== Endogenous SUMO2/3-modified proteins immunoprecipitated from wild-type human U2OS osteosarcoma cells ==

Proteins carrying the small ubiquitin-like modifier SUMO2/3 were enriched from lysates of human U2OS osteosarcoma cells with an antibody against endogenous SUMO2/3. They were compared with a parallel pull-down using non-specific control IgG, so proteins enriched over the control are candidate SUMO2/3-modified proteins or proteins bound to them. The experiment was part of a study of the nucleolar SUMO isopeptidase SENP3, which removes SUMO2/3 chains from ribosome biogenesis factors.

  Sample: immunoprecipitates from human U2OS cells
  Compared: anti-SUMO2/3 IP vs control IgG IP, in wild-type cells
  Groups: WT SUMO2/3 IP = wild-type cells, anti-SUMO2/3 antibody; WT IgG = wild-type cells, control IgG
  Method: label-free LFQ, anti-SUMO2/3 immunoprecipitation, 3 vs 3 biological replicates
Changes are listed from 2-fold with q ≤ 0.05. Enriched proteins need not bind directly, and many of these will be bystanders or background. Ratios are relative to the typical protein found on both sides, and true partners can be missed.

Of 1381 proteins compared, 212 were enriched.

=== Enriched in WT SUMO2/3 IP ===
  TRIM28 Transcription intermediary factor 1-beta	3100×
  GTF2I General transcription factor II-I	2600×
  SUMO3 Small ubiquitin-related modifier 3	1800×
  SUMO2 Small ubiquitin-related modifier 2	360×
  CHD4 Chromodomain-helicase-DNA-binding protein 4	94×
  ADNP Activity-dependent neuroprotector homeobox protein	80×
  SUPT6H Transcription elongation factor SPT6	62×
  RANGAP1 Ran GTPase-activating protein 1	47×
  SUMO1 Small ubiquitin-related modifier 1	40×
  NOP58 Nucleolar protein 58	37×
  UBA2 SUMO-activating enzyme subunit 2	35×
  TOP2B DNA topoisomerase 2-beta	29×
  FANCI Fanconi anemia group I protein	21×
  ZC3H14 Zinc finger CCCH domain-containing protein 14	21×
  CENPB Major centromere autoantigen B	20×
  RBM25 RNA-binding protein 25	17×
  TMPO Lamina-associated polypeptide 2, isoforms beta/gamma	17×
  SMCHD1 Structural maintenance of chromosomes flexible hinge domain-containing protein 1	13×
  POGZ Pogo transposable element with ZNF domain	12×
  USP39 Ubiquitin carboxyl-terminal hydrolase 39	12×
  RPS27A Ubiquitin-ribosomal protein eS31 fusion protein	11×
  SAFB Scaffold attachment factor B1	6.8×
  SMARCA1 SWI/SNF-related matrix-associated actin-dependent regulator of chromatin subfamily A member 1	5.9×
  TATDN1 Deoxyribonuclease TATDN1	5.7×
  POLR2A DNA-directed RNA polymerase II subunit RPB1	5.4×
  HP1BP3 Heterochromatin protein 1-binding protein 3	5×
  ACIN1 Apoptotic chromatin condensation inducer in the nucleus	4.4×
  STT3A Dolichyl-diphosphooligosaccharide--protein glycosyltransferase subunit STT3A	4.3×
  SF3B1 Splicing factor 3B subunit 1	4.2×
  SNRPD1 Small nuclear ribonucleoprotein Sm D1	4.2×
  RPL21 Large ribosomal subunit protein eL21	3.6×
  CAP1 Adenylyl cyclase-associated protein 1	3.3×
  LAS1L Ribosomal biogenesis protein LAS1L	3.2×
  TMEM33 Transmembrane protein 33	3.2×
  PRMT1 Protein arginine N-methyltransferase 1	3.1×
  CSNK2A1/CSNK2A3 Casein kinase II subunit alpha	2.9×
  RPL18A Large ribosomal subunit protein eL20	2.8×
  WDR43 WD repeat-containing protein 43	2.7×
  RPL9 Large ribosomal subunit protein uL6	2.7×
  RCC2 Protein RCC2	2.6×
  PSMD12 26S proteasome non-ATPase regulatory subunit 12	2.6×
  TOP2A DNA topoisomerase 2-alpha	2.6×
  PSMB8 Proteasome subunit beta type-8	2.5×
  TICAM2/TMED7 TIR domain-containing adapter molecule 2	2.5×
  GTPBP4 GTP-binding protein 4	2.4×
  RPL34 Large ribosomal subunit protein eL34	2.4×
  RPS27 Small ribosomal subunit protein eS27	2.4×
  RPL35 Large ribosomal subunit protein uL29	2.4×
  ZNF326 DBIRD complex subunit ZNF326	2.4×
  NUMA1 Nuclear mitotic apparatus protein 1	2.3×
  RPIA Ribose-5-phosphate isomerase	2.3×
  UTP18 U3 small nucleolar RNA-associated protein 18 homolog	2.3×
  RPS9 Small ribosomal subunit protein uS4	2.3×
  MTA2 Metastasis-associated protein MTA2	2.2×
  LSS Lanosterol synthase	2.2×
  HACD3 Very-long-chain (3R)-3-hydroxyacyl-CoA dehydratase 3	2.2×
  PPP6C Serine/threonine-protein phosphatase 6 catalytic subunit	2.2×
  CSRP1 Cysteine and glycine-rich protein 1	2.2×
  RACK1 Small ribosomal subunit protein RACK1	2.2×
  GSDMA Gasdermin-A	2.1×
  RAB18 Ras-related protein Rab-18	2.1×
  SMU1 WD40 repeat-containing protein SMU1	2.1×
  RPS14 Small ribosomal subunit protein uS11	2.1×
  SMC3 Structural maintenance of chromosomes protein 3	2.1×
  LBR Delta(14)-sterol reductase LBR	2.1×
  CTPS1 CTP synthase 1	2×
  NOP56 Nucleolar protein 56	2×
  PFN1 Profilin-1	2×

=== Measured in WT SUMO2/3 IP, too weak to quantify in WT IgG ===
  ZMYM4 Zinc finger MYM-type protein 4	3/3 replicates
  UBE2I SUMO-conjugating enzyme UBC9	3/3 replicates
  ZBTB38 Zinc finger and BTB domain-containing protein 38	3/3 replicates
  BEND3 BEN domain-containing protein 3	3/3 replicates
  SART1 U4/U6.U5 tri-snRNP-associated protein 1	3/3 replicates
  ETV6 Transcription factor ETV6	3/3 replicates
  ZBTB20 Zinc finger and BTB domain-containing protein 20	3/3 replicates
  NFRKB Nuclear factor related to kappa-B-binding protein	3/3 replicates
  ZHX1 Zinc fingers and homeoboxes protein 1	3/3 replicates
  RSF1 Remodeling and spacing factor 1	3/3 replicates
  ZNF687 Zinc finger protein 687	3/3 replicates
  TP53BP1 TP53-binding protein 1	3/3 replicates
  PCF11 Pre-mRNA cleavage complex 2 protein Pcf11	3/3 replicates
  CTCF Transcriptional repressor CTCF	3/3 replicates
  YEATS2 YEATS domain-containing protein 2	3/3 replicates
  HMBOX1 Homeobox-containing protein 1	3/3 replicates
  LSM4 U6 snRNA-associated Sm-like protein LSm4	3/3 replicates
  MORC2 ATPase MORC2	3/3 replicates
  IRF2BP1 Interferon regulatory factor 2-binding protein 1	3/3 replicates
  MORC3 MORC family CW-type zinc finger protein 3	3/3 replicates
  MSANTD4 Myb/SANT-like DNA-binding domain-containing protein 4	3/3 replicates
  TERF2IP Telomeric repeat-binding factor 2-interacting protein 1	3/3 replicates
  L3MBTL2 Lethal(3)malignant brain tumor-like protein 2	3/3 replicates
  ZHX2 Zinc fingers and homeoboxes protein 2	3/3 replicates
  ZNF644 Zinc finger protein 644	3/3 replicates
  BNC2 Zinc finger protein basonuclin-2	3/3 replicates
  ZNF148 Zinc finger protein 148	3/3 replicates
  NFIL3 Nuclear factor interleukin-3-regulated protein	3/3 replicates
  TRIM24 Transcription intermediary factor 1-alpha	3/3 replicates
  ZEB1 Zinc finger E-box-binding homeobox 1	3/3 replicates
  ARID4A AT-rich interactive domain-containing protein 4A	3/3 replicates
  SAP130 Histone deacetylase complex subunit SAP130	3/3 replicates
  ZBTB4 Zinc finger and BTB domain-containing protein 4	3/3 replicates
  ZNF444 Zinc finger protein 444	3/3 replicates
  NHP2 H/ACA ribonucleoprotein complex subunit 2	3/3 replicates
  ZNF518A Zinc finger protein 518A	3/3 replicates
  ZNF106 Zinc finger protein 106	3/3 replicates
  ZBTB2 Zinc finger and BTB domain-containing protein 2	3/3 replicates
  IRF2BP2 Interferon regulatory factor 2-binding protein 2	3/3 replicates
  TERF2 Telomeric repeat-binding factor 2	3/3 replicates
  IRF2BPL Probable E3 ubiquitin-protein ligase IRF2BPL	3/3 replicates
  ZNF202 Zinc finger protein 202	3/3 replicates
  KDM5B Lysine-specific demethylase 5B	3/3 replicates
  POLR3D DNA-directed RNA polymerase III subunit RPC4	3/3 replicates
  ATF4 Cyclic AMP-dependent transcription factor ATF-4	3/3 replicates
  C14orf93 Uncharacterized protein C14orf93	3/3 replicates
  SMC6 Structural maintenance of chromosomes protein 6	3/3 replicates
  NR2C2 Nuclear receptor subfamily 2 group C member 2	3/3 replicates
  INTS3 Integrator complex subunit 3	3/3 replicates
  SMC5 Structural maintenance of chromosomes protein 5	3/3 replicates
  PNN Pinin	3/3 replicates
  SATB2 DNA-binding protein SATB2	3/3 replicates
  GATAD2A Transcriptional repressor p66-alpha	3/3 replicates
  ZBTB9 Zinc finger and BTB domain-containing protein 9	3/3 replicates
  RREB1 Ras-responsive element-binding protein 1	3/3 replicates
  POGK Pogo transposable element with KRAB domain	3/3 replicates
  POLR1G DNA-directed RNA polymerase I subunit RPA34	3/3 replicates
  RCOR3 REST corepressor 3	3/3 replicates
  RCOR1 REST corepressor 1	3/3 replicates
  PHF14 PHD finger protein 14	3/3 replicates
  ZMYM2 Zinc finger MYM-type protein 2	3/3 replicates
  ZMYM3 Zinc finger MYM-type protein 3	3/3 replicates
  CLP1 Polyribonucleotide 5'-hydroxyl-kinase Clp1	3/3 replicates
  NAB1 NGFI-A-binding protein 1	3/3 replicates
  CIZ1 Cip1-interacting zinc finger protein	3/3 replicates
  SMARCE1 SWI/SNF-related matrix-associated actin-dependent regulator of chromatin subfamily E member 1	3/3 replicates
  NUTF2 Nuclear transport factor 2	3/3 replicates
  FOSL2 Fos-related antigen 2	3/3 replicates
  TAF5 Transcription initiation factor TFIID subunit 5	3/3 replicates
  BHLHE40 Class E basic helix-loop-helix protein 40	3/3 replicates
  SMARCC2 SWI/SNF complex subunit SMARCC2	3/3 replicates
  RLF Zinc finger protein Rlf	3/3 replicates
  ZNF646 Zinc finger protein 646	3/3 replicates
  THRAP3 Thyroid hormone receptor-associated protein 3	3/3 replicates
  PROX1 Prospero homeobox protein 1	3/3 replicates
  TRIM33 E3 ubiquitin-protein ligase TRIM33	3/3 replicates
  ANAPC4 Anaphase-promoting complex subunit 4	3/3 replicates
  ZNF777 Zinc finger protein 777	3/3 replicates
  MBIP MAP3K12-binding inhibitory protein 1	3/3 replicates
  BAZ1B Tyrosine-protein kinase BAZ1B	3/3 replicates
  GLI3 Transcriptional activator GLI3	3/3 replicates
  ADNP2 Activity-dependent neuroprotector homeobox protein 2	3/3 replicates
  ZNF451 E3 SUMO-protein ligase ZNF451	3/3 replicates
  ERCC4 DNA repair endonuclease XPF	3/3 replicates
  CBX1 Chromobox protein homolog 1	3/3 replicates
  BPTF Nucleosome-remodeling factor subunit BPTF	3/3 replicates
  TASOR2 Protein TASOR 2	3/3 replicates
  CENPU Centromere protein U	3/3 replicates
  ZNF629 Zinc finger protein 629	3/3 replicates
  ZZZ3 ZZ-type zinc finger-containing protein 3	3/3 replicates
  ZNF711 Zinc finger protein 711	3/3 replicates
  SLFN5 Schlafen family member 5	3/3 replicates
  ATAD2 ATPase family AAA domain-containing protein 2	3/3 replicates
  DCK Deoxycytidine kinase	3/3 replicates
  WIZ Protein Wiz	3/3 replicates
  C5orf24 UPF0461 protein C5orf24	3/3 replicates
  ELOB Elongin-B	3/3 replicates
  NSMCE1 Non-structural maintenance of chromosomes element 1 homolog	3/3 replicates
  MBD1 Methyl-CpG-binding domain protein 1	3/3 replicates
  PML Protein PML	3/3 replicates
  CSTF2 Cleavage stimulation factor subunit 2	3/3 replicates
  ZKSCAN1 Zinc finger protein with KRAB and SCAN domains 1	3/3 replicates
  MBOAT7 Membrane-bound acylglycerophosphatidylinositol O-acyltransferase MBOAT7	3/3 replicates
  DSTN Destrin	3/3 replicates
  NIPSNAP2 Protein NipSnap homolog 2	3/3 replicates
  JUN Transcription factor Jun	3/3 replicates
  ZNF800 Zinc finger protein 800	3/3 replicates
  BRMS1L Breast cancer metastasis-suppressor 1-like protein	3/3 replicates
  PRDM11 PR domain-containing protein 11	3/3 replicates
  TAF12 Transcription initiation factor TFIID subunit 12	3/3 replicates
  TSPO Translocator protein	3/3 replicates
  S100A9 Protein S100-A9	3/3 replicates
  ZNF579 Zinc finger protein 579	3/3 replicates
  TFE3 Transcription factor E3	3/3 replicates
  NOLC1 Nucleolar and coiled-body phosphoprotein 1	3/3 replicates
  SQSTM1 Sequestosome-1	3/3 replicates
  FN3KRP Ketosamine-3-kinase	3/3 replicates
  SRBD1 S1 RNA-binding domain-containing protein 1	3/3 replicates
  DGCR8 Microprocessor complex subunit DGCR8	3/3 replicates
  SNW1 SNW domain-containing protein 1	3/3 replicates
  KDM2B Lysine-specific demethylase 2B	3/3 replicates
  ARL8B ADP-ribosylation factor-like protein 8B	3/3 replicates
  SUPT7L STAGA complex 65 subunit gamma	3/3 replicates
  TMEM201 Transmembrane protein 201	3/3 replicates
  COIL Coilin	3/3 replicates
  ECHDC1 Ethylmalonyl-CoA decarboxylase	3/3 replicates
  MYG1 MYG1 exonuclease	3/3 replicates
  ZNF263 Zinc finger protein 263	3/3 replicates
  ZNF280C Zinc finger protein 280C	3/3 replicates
  GLI2 Zinc finger protein GLI2	3/3 replicates
  NAB2 NGFI-A-binding protein 2	3/3 replicates
  TERF1 Telomeric repeat-binding factor 1	3/3 replicates
  CBX3 Chromobox protein homolog 3	3/3 replicates
  DNTTIP2 Deoxynucleotidyltransferase terminal-interacting protein 2	3/3 replicates
  ZNF292 Zinc finger protein 292	3/3 replicates
  TCF12 Transcription factor 12	3/3 replicates
  HM13 Signal peptide peptidase	3/3 replicates
  POLR3E DNA-directed RNA polymerase III subunit RPC5	3/3 replicates
  ZMYND8 MYND-type zinc finger-containing chromatin reader ZMYND8	3/3 replicates
  CENPH Centromere protein H	3/3 replicates
  CENPI Centromere protein I	3/3 replicates
  ZBTB25 Zinc finger and BTB domain-containing protein 25	3/3 replicates
  PRPF40A Pre-mRNA-processing factor 40 homolog A	3/3 replicates
  PPIL1 Peptidyl-prolyl cis-trans isomerase-like 1	3/3 replicates

The most enriched proteins include well-known SUMO substrates such as TRIM28, GTF2I and RANGAP1, along with SUMO2, SUMO3 and the SUMO-conjugating machinery (UBA2, and UBE2I detected only in the SUMO2/3 pull-down). Many of the other enriched proteins are chromatin regulators and zinc-finger transcription factors. Nucleolar proteins such as NOP58 and NOP56 also appear, consistent with SUMO2/3 conjugation in the nucleolus.